LIAS, lipoic acid synthetase in Equus caballus

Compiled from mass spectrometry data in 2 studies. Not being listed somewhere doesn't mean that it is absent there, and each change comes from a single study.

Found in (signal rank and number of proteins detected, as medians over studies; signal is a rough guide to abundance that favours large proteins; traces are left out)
- left ventricle: no. 1700 of 3600 (2 studies, 1400 to 2000)
- right ventricle: no. 2100 of 4600 (1 study)
- left atrium: no. 1900 of 3800 (2 studies, 1800 to 2100)
- right atrium: no. 2000 of 3900 (2 studies, 1800 to 2300)